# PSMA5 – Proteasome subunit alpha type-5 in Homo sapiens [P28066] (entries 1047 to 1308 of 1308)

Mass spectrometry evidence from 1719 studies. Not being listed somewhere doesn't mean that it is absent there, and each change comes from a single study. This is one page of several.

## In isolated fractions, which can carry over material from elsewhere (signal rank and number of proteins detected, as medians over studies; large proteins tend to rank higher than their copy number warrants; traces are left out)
* A549 cells, late endosomes (Homo sapiens with Influenza A virus) — #660 of 7200 (1 study)
* HT-29 cells, extracellular vesicles — #380 of 2300 (1 study)
* Man-13 embryonic stem cells, culture medium — #380 of 2300 (1 study)
* adipocytes, culture medium — #320 of 1600 (1 study)
* Huh7 cells, culture medium — #300 of 1400 (1 study)
* fibroblasts, culture medium — #290 of 1300 (1 study)
* fetal cortex cerebroids, cellular CHAPS-soluble fraction — #420 of 2700 (1 study)
* SUIT-2 cells, culture medium — #350 of 1900 (1 study)
* liver, S9 fraction — #240 of 850 (1 study)
* SHEP21N cells, membranes — #460 of 3200 (1 study)
* 16HBE14o- cells, microvesicles — #500 of 3800 (1 study)
* HUVEC, extracellular matrix deposit — #340 of 1700 (1 study)
* prostate cancer cells, culture medium — #490 of 3600 (2 studies, 240 to 740)
* iPSC-derived astrocytes, extracellular vesicles (Homo sapiens with JC polyomavirus) — #500 of 3600 (1 study)
* liver, RIPA-insoluble fraction — #320 of 1600 (1 study)
* SK-OV-3 cells, extracellular vesicles — #280 of 1200 (1 study)
* dental pulp stem cells, culture medium — #400 of 2300 (1 study)
* retina, lysis buffer extract — #550 of 4400 (1 study)
* SH-SY5Y cells, plasma membrane — #570 of 4600 (1 study)
* amniotic mesenchymal stem cells, culture medium — #260 of 970 (1 study)
* pancreatic cancer cell lines, culture medium — #460 of 2900 (2 studies, 360 to 560)
* spinal microtissues, culture medium — #240 of 830 (1 study)
* H522 cells, culture medium — #300 of 1300 (1 study)
* K562 cells, lysosomes — #520 of 3700 (1 study)
* blood serum, depleted of abundant proteins — #310 of 1200 (1 study)
* Expi293F cells, extracellular vesicles — #470 of 2900 (1 study)
* angular gyrus, sarkosyl-insoluble fraction — #760 of 7500 (1 study)
* lung, soluble fraction — #430 of 2300 (1 study)
* cancer-associated fibroblasts, culture medium — #580 of 4100 (1 study)
* U937 cells, culture medium — #420 of 2100 (1 study)
* trophectoderm stem cells, extracellular vesicles — #440 of 2300 (1 study)
* Jurkat cells, extracellular vesicles — #510 of 3100 (2 studies, 200 to 820)
* HIPEC cells, extracellular vesicles — #440 of 2200 (1 study)
* fibroblasts, mitochondria-enriched membranes — #510 of 3100 (1 study)
* virions (Human betaherpesvirus 5 with Homo sapiens) — #490 of 2800 (1 study)
* U2OS cells, mitochondrial membranes — #560 of 3600 (1 study)
* AsPC-1 cells, culture medium — #340 of 1300 (1 study)
* DOK cells, migrasomes — #450 of 2300 (1 study)
* HCT116 cells, nucleus — #510 of 2900 (2 studies, 460 to 560)
* stem cells from human exfoliated deciduous teeth, culture medium — #440 of 2100 (1 study)
* lung, extracellular vesicles — #420 of 1800 (1 study)
* H1975 cells, culture medium — #340 of 1200 (1 study)
* Jurkat cells, SMA-resistant membranes — #390 of 1500 (1 study)
* liver, microsomes — #620 of 3800 (1 study)
* HCT116 cells, membranes — #630 of 3800 (1 study)
* DiFi cells, extracellular nanoparticles — #380 of 1300 (1 study)
* K562 cells, NP-40-soluble fraction — #770 of 5400 (1 study)
* kidney organoids, cellular fraction — #680 of 4100 (1 study)
* JEG-3 cells, extracellular vesicles — #430 of 1600 (1 study)
* HEK293 cells, nucleoplasm — #670 of 4000 (1 study)
* C-33 A cells, cytoplasm — #510 of 2300 (1 study)
* SiHa cells, cytoplasm — #500 of 2200 (1 study)
* NB-EBC1 cells, plasma membrane — #760 of 5000 (1 study)
* ascites, extracellular vesicles — #520 of 2400 (2 studies, 330 to 720)
* skin, cellular extract — #410 of 1500 (1 study)
* keratinocytes, culture medium — #440 of 1600 (1 study)
* SK-N-BE(2)-C cells, plasma membrane — #780 of 4900 (1 study)
* frontal cortex, aggregate-depleted supernatant — #440 of 1500 (1 study)
* HEK293F cells, nucleus — #810 of 5100 (1 study)
* HEK293T cells, culture medium — #450 of 1600 (1 study)
* HCC4018 cells, culture medium — #440 of 1500 (1 study)
* LAPC-4 cells, extracellular vesicles — #860 of 5600 (1 study)
* bone marrow mesenchymal stromal cells, culture medium — #510 of 1900 (1 study)
* KE-37 cells, centrosomes — #640 of 3000 (1 study)
* platelets, secretome — #510 of 1900 (1 study)
* HEK293T cells, mitochondria — #620 of 2800 (1 study)
* SK-N-AS cells, plasma membrane — #780 of 4400 (1 study)
* HCT116 cells, extracellular vesicles — #510 of 1800 (1 study)
* MDS-L cells, nucleus — #590 of 2400 (1 study)
* U2OS cells, nucleus — #670 of 3100 (1 study)
* urine, extracellular vesicles — #500 of 1700 (1 study)
* rhabdomyosarcoma cells, membranes — #810 of 4500 (1 study)
* COLO 205 cells, extracellular vesicles — #560 of 2100 (1 study)
* P493-6 cells, membranes — #650 of 2700 (1 study)
* retina, RIPA buffer extract — #840 of 4600 (1 study)
* HEK293T cells, microsomes — #1000 of 6400 (1 study)
* spinal cord, synaptoneurosomes — #950 of 5500 (1 study)
* blood plasma, depleted of abundant proteins — #650 of 2600 (4 studies, 340 to 1400)
* Huh7 cells, cytoplasm — #980 of 5700 (1 study)
* NCI-H358 cells in decellularized lung scaffold, extracellular matrix extract (Homo sapiens with Rattus norvegicus) — #700 of 3000 (1 study)
* HEK293 cells, polysome fractions 9-10 — #700 of 2900 (1 study)
* RPE1 cells, DNA-protein cross-links — #630 of 2200 (1 study)
* pancreatic cancer cell lines, nucleus — #740 of 2800 (1 study)
* naive pluripotent stem cells, chromatin — #1000 of 5600 (1 study)
* AMO-1 cells, cell surface — #820 of 3300 (2 studies, 780 to 860)
* virions (Zaire ebolavirus with Homo sapiens) — #820 of 3300 (1 study)
* hippocampus, RIPA buffer extract — #920 of 4200 (1 study)
* KM12L4a cells, culture medium — #750 of 2700 (1 study)
* Kelly cells, plasma membrane — #840 of 3400 (1 study)
* kidney organoids, extracellular matrix — #880 of 3500 (1 study)
* fibroblasts, nucleus — #1200 of 6600 (1 study)
* engineered vascular tissue, ECM-enriched extract (guanidine) — #1300 of 7800 (1 study)
* white matter, extracellular vesicles — #890 of 3500 (1 study)
* induced pluripotent stem cells, mitochondria-enriched membranes — #880 of 3300 (1 study)
* fibroblasts, nucleus (Homo sapiens with Murine respirovirus) — #1300 of 6600 (1 study)
* MOLM-14 cells, extracellular vesicles — #830 of 2800 (1 study)
* A549 cells, early endosomes (Homo sapiens with Influenza A virus) — #1400 of 7400 (1 study)
* fibroblasts, organelles (Homo sapiens with Murine respirovirus) — #1500 of 6700 (1 study)
* IMR-90 cells, insoluble fraction — #1600 of 7300 (1 study)
* fibroblasts, organelles — #1600 of 6700 (1 study)
* brain white matter, myelin — #1300 of 4600 (1 study)
* HBEC34-KT cells, culture medium — #1400 of 5000 (1 study)
* iPSC-derived cardiac fibroblast matrix, decellularized extracellular matrix — #1600 of 5700 (1 study)
* cerebral cortex, synaptoneurosomes — #1600 of 5400 (1 study)

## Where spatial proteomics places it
* proteasome — U2OS cells, Flp-In 293 cells, HEK293 cells, iPSC-CMs, CFBE41o- cells, A549 cells
* cytosol — NCI-H1975 cells, NCI-H2009 cells, NCI-H727 cells, HFFF2 cells, THP-1 cells, iNeurons, HaCaT cells
* cytoplasm — MRC-5 cells, fibroblasts

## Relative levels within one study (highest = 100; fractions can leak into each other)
* RKO cells 100, HT-29 cells 46, induced pluripotent stem cells 40
* EBV B lymphoblastoid cells cell surface 100, SUP-B15 cells cell surface 52, BV-173 cells cell surface 42, TOM-1 cells cell surface 39, down to BEL-1 cells cell surface 28
* stratum corneum 100, epidermis 25, subcutis 22, dermis 20
* fractions of trophectoderm stem cells: whole 100, extracellular vesicles 61, nanovesicles 8
* A431 cells 100, K562 cells 54, LPS141 cells 54, MCF7 cells 53, down to SK-MEL-147 cells 37
* GIN31 cells 100, GIN8 cells 90, GIN28 cells 59, astrocytes 48
* GIN28 cells membranes 100, astrocytes membranes 60, GIN8 cells membranes 55, GIN31 cells membranes 35
* red blood cells 100, reticulocytes 76, bone marrow reticulocytes 37
* fractions of neural stem cells: cytosol 100, whole 87, nucleus 25
* fractions of DiFi cells: heavy extracellular vesicles 100, non-vesicular fraction 20, extracellular vesicles 5
* fractions of HEK293T cells: microsomes 100, whole 61, REEP5-positive ER membrane vesicles 49
* fractions of HEK293T cells: microsomes 100, whole 59, SEC61b-positive ER membrane vesicles 43
* fractions of MDA-MB-231 cells: large extracellular vesicles 100, blebbisomes 84, motile vesicles 61, small extracellular vesicles 44

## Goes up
* extracellular vesicles isolated from human amniotic fluid; term vs second trimester gestation: 2× (n=6)
* primary B cells isolated from human peripheral blood and cultured; EBV infection (14 days) vs uninfected: 1.3× (n=3)
* primary B cells isolated from human peripheral blood and cultured; EBV infection (28 days) vs uninfected: 1.4× (n=3)
* blood plasma fractions of elderly patients after depletion of abundant proteins; activated platelet-rich plasma vs platelet-poor plasma: 3.6× (n=32)
* high-abundance-protein-depleted serum from adult humans; COVID-19 patients vs healthy controls: 1.5× (n=7)
* human Calu-3 cells; SARS-CoV-2 infection (24 h) vs mock: 1.4× (n=3)
* human cerebral organoids derived from stem cells; day 120 vs day 0 of differentiation: 1.3× (n=4)
* cerebrospinal fluid from human patients; subarachnoid hemorrhage vs control: 1.7× (n=4)
* colorectal cancer patient-derived organoid cells expanded in culture; interferon gamma (600 ng/ml, 48 h) vs DMSO vehicle control: 1.6× (n=3)
* conditioned medium of human DiFi colorectal cancer cells; 3D bioreactor vs 2D plate culture, exomeres: 2.1× (n=3)
* esophageal biopsies from humans; Barrett's esophagus vs normal esophagus: 1.6× (n=5)
* esophageal epithelial biopsies from adults; eosinophilic esophagitis vs healthy control: 1.5× (n=10)
* crude chromatin fraction of human HEK293 cells; heat shock vs control: 6.6× (n=3)
* crude chromatin fraction of human HEK293 cells; heat shock followed by recovery vs control: 5.3× (n=3)
* urea-soluble insoluble fraction of human HEK293 cells transfected with huntingtin exon 1 constructs; Httex1 72Q vs Httex1 16Q: 5.2× (n=3)
* urea-soluble insoluble fraction of human HEK293 cells transfected with huntingtin exon 1 constructs; Httex1 72Q-GFP vs GFP alone: 2.8× (n=3)
* human HEK293T cells; MLN4924 vs DMSO in complete medium: 1.5× (n=4)
* human HFE145 gastric epithelial cells; IQGAP1 knockout vs parental: 1.9× (n=4)
* human HT-29 colorectal adenocarcinoma cells; 25 µM mitragynine (24 h) vs DMSO vehicle: 1.5× (n=5)
* human Huh7.5 hepatoma cells transduced with lentivirus; Zika virus infection vs mock, in empty-vector control cells: 2× (n=4)
* human Huh7.5 hepatoma cells transduced with lentivirus; dengue virus 2 infection vs mock, in empty-vector control cells: 1.6× (n=5)
* proliferative early-passage human IMR90 lung fibroblasts; Inflachromene (5 days) vs untreated: 1.5× (n=3)
* small extracellular vesicles from the supernatant of human iPSC-derived astrocytes; TNFα and IL-1β stimulation (14 days) vs unstimulated: 1.5× (n=5)
* human JeKo-1 mantle cell lymphoma cells with CRISPR activation; CTL019 CAR-T cells (3 days) vs no CAR-T cells, non-targeting control: 1.6× (n=3)
* human K029A melanoma cells; chronic BRAF-inhibitor resistant vs parental, both DMSO-treated: 1.3× (n=3)
* lysosomes isolated by Lyso-IP from human K562 CRISPRi cells (total lysosomal extract); ATP6V1E1 knockdown vs non-targeting control: 1.6× (n=3)
* RIPA-insoluble protein fraction of human liver tissue; severe alcohol-related hepatitis vs alcohol-related cirrhosis: 1.8× (n=11)
* distant normal liver tissue (>5 cm from tumour edge) of hepatocellular carcinoma patients; recurrence vs non-recurrence of hepatocellular carcinoma: 1.8× (n=3)
* airway cells laser-microdissected from human lung tissue sections; fibrotic honeycomb airways vs non-fibrotic control airways: 1.6× (n=6)
* human MD55A3 melanoma cells; IFNγ (250 U/ml, 48 h) vs untreated: 2.2× (n=2)
* serum-free culture medium of human MDA-MB-231 breast cancer cells; palbociclib (7 days) vs DMSO: 1.3× (n=3)
* WHO grade I meningioma tumour tissue from patients; formalin-fixed paraffin-embedded vs fresh frozen preservation: 1.7× (n=8)
* primary human myotubes differentiated in culture from skeletal muscle myoblasts in serum-free medium; IGF1 supplementation vs none, day 10 of differentiation: 1.5× (n=4)
* primary human myotubes differentiated in culture from skeletal muscle myoblasts in serum-free medium; day 10 vs day 1 of differentiation, with IGF1: 1.5× (n=4)
* proteinase K-resistant amyloid-enriched pellet from human RT4 bladder cancer cells; formic acid vs water resuspension of the pellet: 9.8× (n=3)
* human SH-SY5Y neuroblastoma cells; differentiated vs undifferentiated, wild type: 2.1× (n=3)
* human SH-SY5Y neuroblastoma cells; differentiation for 10 days vs undifferentiated, wild type: 1.5× (n=3)
* skin tape strips from adults with moderate-to-severe atopic dermatitis, abrocitinib arm; abrocitinib 4 weeks vs before treatment, lesional skin: 2.8× (n=11)
* tear fluid collected on Schirmer strips from human adults; Sjögren's syndrome dry eye vs healthy subjects: 1.6× (n=6)
* formalin-fixed paraffin-embedded testis biopsies from men with azoospermia; hypospermatogenesis vs obstructive azoospermia with normal spermatogenesis: 2× (n=9)
* formalin-fixed paraffin-embedded testis biopsies from men with azoospermia; Sertoli cell only syndrome vs obstructive azoospermia with normal spermatogenesis: 2.1× (n=9)
* chromatin fraction of human U2OS cells; H2O2 (60 min) vs untreated: 1.9× (n=4)
* tissue-engineered human veins; reconditioning with whole blood vs decellularized: 1.4× (n=15)

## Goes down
* human 22Rv1 prostate cancer cells expressing CRISPRi; PTGES3 CRISPRi knockdown vs control sgRNA: 1.6× (n=3)
* serum from human adults depleted of abundant proteins; 4 months after COVID-19 vs acute phase: 2.6× (n=16)
* human bone marrow-derived mesenchymal stromal cells expanded in culture; adipogenic differentiation (14 days) vs undifferentiated: 2.4× (n=5)
* human bone marrow reticulocytes vs human circulating reticulocytes isolated from peripheral blood; bone marrow (immature) reticulocytes vs circulating reticulocytes: 2.1× (n=4)
* brain microvessels isolated from post-mortem human cortex; development group (neonates and infants) vs children and adults: 1.6× (n=10)
* conditioned basal media from primary human coronary artery smooth muscle cells; wild-type anastellin (30 µM, 24 h) vs untreated: 2.3× (n=3)
* 10-week cortical organoids differentiated from human induced pluripotent stem cells vs human induced pluripotent stem cells (UCLiOO017-A-1 line); cortical organoids (BrainPhys medium) vs undifferentiated iPSCs: 1.8× (n=3)
* secreted proteins in conditioned medium of cultured human cells; STM METTL3 inhibitor vs DMSO: 2.5× (n=4)
* cultured human cells; STM METTL3 inhibitor vs DMSO: 1.3× (n=4)
* human NCI-H1299 lung adenocarcinoma cells; PFN1 overexpression vs empty vector: 2.2× (n=3)
* human hematopoietic stem cells cultured ex vivo; day 11 vs day 7 of culture: 4.8× (n=4)
* human induced pluripotent stem cells undergoing hepatogenic differentiation; day 12 of hepatogenic differentiation vs day 0 undifferentiated: 1.8× (n=4)
* human induced pluripotent stem cells undergoing hepatogenic differentiation; day 12 of HC3X differentiation vs day 0 undifferentiated: 1.8× (n=4)
* human induced pluripotent stem cells undergoing hepatogenic differentiation; day 20 of HC3X differentiation vs day 0 undifferentiated: 1.8× (n=4)
* human Huh7 hepatoma cells; MERS-CoV infection (24 h) vs mock: 1.3× (n=3)
* human imBMEP-A immortalized bone marrow erythroid progenitor cells; day 7 vs day 0 of differentiation: 1.6× (n=8)
* human hiPSC-derived Ngn2-induced neurons vs human hiPSCs; Ngn2-induced neurons (18 days) vs hiPSCs: 2× (n=2)
* H9 human embryonic stem cells differentiating into induced neurons by NGN2 induction; day 2 vs day 0 of neuronal differentiation: 1.5× (n=2)
* H9 human embryonic stem cells differentiating into induced neurons by NGN2 induction; day 4 vs day 0 of neuronal differentiation: 1.6× (n=2)
* H9 human embryonic stem cells differentiating into induced neurons by NGN2 induction; day 6 vs day 0 of neuronal differentiation: 1.4× (n=2)
* H9 human embryonic stem cells differentiating into induced neurons by NGN2 induction; day 12 vs day 0 of neuronal differentiation: 1.3× (n=2)
* human KOLF2.1J iPSCs differentiated into neurons in culture; day 7 of neuronal differentiation vs undifferentiated iPSCs: 2× (n=5)
* human KOLF2.1J iPSCs differentiated into neurons in culture; day 10 of neuronal differentiation vs undifferentiated iPSCs: 2× (n=5)
* human KOLF2.1J iPSCs differentiated into neurons in culture; day 14 of neuronal differentiation vs undifferentiated iPSCs: 1.5× (n=5)
* human KOLF2.1J iPSCs differentiated into neurons in culture; day 21 of neuronal differentiation vs undifferentiated iPSCs: 1.7× (n=5)
* human NGN3-inducible iPSC-derived neurons (NGN3m line) differentiated in culture; day 5 vs day 0 of doxycycline-induced NGN3 differentiation: 1.6× (n=3)
* human NGN3-inducible iPSC-derived neurons (NGN3m line) differentiated in culture; day 5 vs day 3 of doxycycline-induced NGN3 differentiation: 1.7× (n=3)
* human Ff-I01 iPSCs differentiated into hepatocyte-like cells in 2D culture; day 4 of differentiation vs day 0 iPSCs: 1.3× (n=2)
* human Ff-I01 iPSCs differentiated into hepatocyte-like cells in 2D culture; day 7 of differentiation vs day 0 iPSCs: 1.9× (n=3)
* human Ff-I01 iPSCs differentiated into hepatocyte-like cells in 2D culture; day 9 of differentiation vs day 0 iPSCs: 1.9× (n=3)
* human Ff-I01 iPSCs differentiated into hepatocyte-like cells in 2D culture; day 11 of differentiation vs day 0 iPSCs: 2× (n=3); this study has 3 more such comparisons
* hemoglobin-depleted erythrocyte ghosts from human donor blood; blood frozen at -80 °C for 21 days vs fresh, ghosts: 41× (n=3)
* erythrocyte membrane vesicles extruded from ghosts of human donor erythrocytes; blood frozen at -80 °C for 21 days vs fresh, extruded vesicles: 29× (n=3)
* erythrocyte membrane vesicles from human donor erythrocytes, purified by ultracentrifugation on a citrate cushion; blood frozen at -80 °C for 21 days vs fresh, ultracentrifuged vesicles: 54× (n=3)
* human ReNcell neural stem cells differentiated into neurons; day 18 vs day 0 of neuronal induction, 3D culture: 1.5× (n=2)
* in vitro differentiated human SGBS adipocytes; 10 µM TBBPS vs DMSO (4 days): 2.6× (n=4)

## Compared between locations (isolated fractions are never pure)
* Homo sapiens; embryonal carcinoma cells vs foreskin fibroblasts: 1.6× higher (n=3)
* Homo sapiens A549 cells; late vs early endosomes, infected without amphotericin B: 2.7× higher (n=3)
* Homo sapiens extracellular vesicles; adipocyte-fraction EVs vs stromal vascular fraction EVs: 2.5× lower (n=11)
* extracellular vesicles isolated by density gradient from postmortem brain tissue of individuals with Alzheimer's disease; density fraction 4 (endo-lysosomal-enriched EVs) vs fraction 1 (plasma membrane-enriched EVs): 1.8× lower (n=8)
* Homo sapiens CD4+ T cells; nucleus vs cytosol, resting cells: 3.9× lower (n=3)
* Homo sapiens CD4+ T cells; membrane/organelle fraction vs cytosol, resting cells: 2× lower (n=3)
* Homo sapiens; CD8+ T cells vs B cells: 1.7× higher (n=4)
* Homo sapiens cultured cells; nucleus vs cytoplasm in mock-infected cells: 5× lower (n=4)
* conditioned medium of human DiFi colorectal cancer cells; exomeres vs extracellular vesicle pellet, 2D culture: 2.8× higher (n=3)
* conditioned medium of human DiFi colorectal cancer cells; supermeres vs extracellular vesicle pellet, 2D culture: 8.8× lower (n=3)
* conditioned medium of human DiFi colorectal cancer cells; exomeres vs extracellular vesicle pellet, 3D culture: 3.7× higher (n=3)
* conditioned medium of human DiFi colorectal cancer cells; supermeres vs extracellular vesicle pellet, 3D culture: 6.5× lower (n=3)
* conditioned medium of human DiFi colorectal cancer cells grown in a 3D hollow-fiber bioreactor; heavy EVs vs small EVs: 23× higher (n=4)
* Homo sapiens foreskin fibroblasts; nuclear vs cytoplasmic fraction, mock-infected: 1.8× higher (n=3)
* Homo sapiens HEK293F cells; nuclear fraction vs cytoplasmic fraction: 2.4× lower (n=4)
* human HEK293T cells expressing cleavable epitope-tagged REEP5; microsomes vs cell lysate: 1.5× higher (n=3)
* human HEK293T cells expressing cleavable epitope-tagged SEC61b; microsomes vs cell lysate: 1.5× higher (n=3)
* extracellular vesicles from conditioned medium of human Jurkat cells; 100,000 g pellet vs 10,000 g pellet: 1.6× lower (n=3)
* Homo sapiens; MCF-7 vs HEK293 cells: 1.7× higher (n=3)
* serum-free conditioned medium of human MRC5 lung fibroblasts; extracellular vesicle fraction vs soluble factor fraction: 4.8× lower (n=5)
* human neural stem cells; nucleus vs whole cell input: 3.2× lower (n=4)
* human neural stem cells; nucleus vs cytosol: 3.9× lower (n=4)
* Homo sapiens prefrontal cortex; large EVs vs small EVs, both from non-demented controls: 3× lower (n=3, technical repeats)
* Homo sapiens; red blood cells vs dermal interstitial fluid: 3× higher (n=5)
* Homo sapiens; RKO cells vs iPSCs: 2.4× higher (n=3)
* Homo sapiens cell surface; RS4;11 B-ALL cells vs EBV B lymphoblastoid cells: 3.5× lower (n=3)
* human SW480 colorectal cancer cells; small extracellular vesicles vs cell lysate: 2× lower (n=3)
* human SW480 colorectal cancer cells; large extracellular vesicles vs cell lysate: 1.8× lower (n=3)
* human SW480 colorectal cancer cells; small membrane-bound remnants vs cell lysate: 1.6× lower (n=3)
* human SW620 colorectal cancer cells; small extracellular vesicles vs cell lysate: 3.4× lower (n=3)
* human SW620 colorectal cancer cells; large extracellular vesicles vs cell lysate: 2× lower (n=3)
* human SW620 colorectal cancer cells; small membrane-bound remnants vs cell lysate: 1.6× lower (n=3)
* Homo sapiens trophectoderm stem cells; extruded nanovesicles vs whole cell lysate: 15× lower (n=5)
* Homo sapiens trophectoderm stem cells; extracellular vesicles vs whole cell lysate: 1.5× lower (n=6)

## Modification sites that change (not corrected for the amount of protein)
* K192 acetylation (P28066): human HAP1 cells; HDAC3 knockout with catalytically inactive HDAC3 vs wild type: 1.4× lower (n=3)
* K192 ubiquitination (GlyGly on lysine) (P28066): human TMD8 B-cell lymphoma cells; CSK inhibitor (5 min) vs DMSO: 3.6× lower (n=2)
* K203 acetylation (P28066): human HAP1 cells; HDAC3 knockout with catalytically inactive HDAC3 vs wild type: 1.3× lower (n=3)
* K91 acetylation (P28066): human JJN3 multiple myeloma cells; KANSL2 knockout vs wild type: 1.5× higher (n=4)
* S16 phosphorylation (P28066): human MDA-MB-231 breast cancer cells; 500 nM HSND80 (4 h) vs DMSO: 2.3× lower (n=4)
* S16 phosphorylation (P28066): human OVCAR5 ovarian cancer cells; cisplatin for 24 h vs untreated, V5 control cells: 2.2× lower (n=4)
* S16 phosphorylation (P28066): human OVCAR5 ovarian cancer cells; cisplatin for 24 h vs untreated, V5-CT45 cells: 2.1× lower (n=4)
* S16 phosphorylation (P28066): differentiated human SGBS adipocytes at day 12 vs human SGBS preadipocytes; differentiated adipocytes (solvent) vs preadipocytes: quantified only in preadipocytes (n=4)
* S16 phosphorylation (P28066): human skin-derived mast cells cultured from skin; SCF (8 min) vs untreated: 1.8× higher (n=3)
* S16 phosphorylation (P28066): human skin-derived mast cells cultured from skin; SCF (30 min) vs untreated: 3.7× higher (n=3)
* S16 phosphorylation (P28066): human skin-derived mast cells cultured from foreskin tissue; SCF (8 min) vs untreated: 1.8× higher (n=3)
* S16 phosphorylation (P28066): human skin-derived mast cells cultured from foreskin tissue; SCF (30 min) vs untreated: 3.7× higher (n=3)
* S16 phosphorylation (P28066): human pluripotent stem cells differentiating into cerebral organoids; 4 days vs 0 min of differentiation: 1.8× lower (n=4)
* S16 phosphorylation (P28066): human pluripotent stem cells differentiating into cerebral organoids; 8 days vs 0 min of differentiation: 1.4× lower (n=4)
* S16 phosphorylation (P28066): CMAS knockout THP-1 macrophages stimulated with LPS; lipid-tethered Siglec-9 glycopolypeptide vs vehicle, both with LPS for 5 min: 1.4× higher (n=3)
* S16 phosphorylation (P28066): human U251 glioblastoma cells; 10 µM ALGERNON (72 h) vs untreated: 1.7× higher (n=4)
* S56 phosphorylation (P28066): human BL-2 Burkitt lymphoma cells; 30 min anti-IgM stimulation vs unstimulated, both with DMSO solvent: 1.5× higher (n=2)
* S56 phosphorylation (P28066): human HCT116 cells; Salmonella infection (30 min) vs uninfected: 2.2× higher (n=3)
* S56 phosphorylation (P28066): human HCT116 cells; Salmonella infection (2 h) vs uninfected: 3.4× higher (n=3)
* S56 phosphorylation (P28066): human OE19 oesophageal adenocarcinoma cells; lapatinib (24 h) vs DMSO: 3.2× lower (n=3)
* S56 phosphorylation (P28066): human RPE1 epithelial cells; DYRK1B-SFB overexpression (doxycycline, 36 h) vs DYRK1B control line: 1.5× higher (n=2)
* S56 phosphorylation (P28066): human RPE-1 retinal pigment epithelial cells; DYRK1A(WT)-SFB overexpression vs parental: 1.8× higher (n=4)
* S56 phosphorylation (P28066): human RPE-1 retinal pigment epithelial cells; kinase-dead DYRK1A(K188R)-SFB vs wild-type DYRK1A-SFB overexpression: 2.1× lower (n=4)
* S56 phosphorylation (P28066): differentiated human SGBS adipocytes at day 12; 2 µM rosiglitazone vs solvent control: 2× lower (n=4)
* S56 phosphorylation (P28066): human skin-derived mast cells cultured from skin; SCF (8 min) vs untreated: quantified only in SCF 8 min (n=3)
* S56 phosphorylation (P28066): human pluripotent stem cells differentiating into cerebral organoids; 1 day vs 0 min of differentiation: 1.3× lower (n=4)
* S56 phosphorylation (P28066): human pluripotent stem cells differentiating into cerebral organoids; 4 days vs 0 min of differentiation: 1.5× lower (n=4)
* S56 phosphorylation (P28066): CMAS knockout THP-1 macrophages stimulated with LPS; lipid-tethered Siglec-9 glycopolypeptide vs vehicle, both with LPS for 5 min: 2× higher (n=3)
* T55 phosphorylation (P28066): human RPE1 epithelial cells; DYRK1B-SFB overexpression (doxycycline, 36 h) vs DYRK1B control line: 1.8× higher (n=2)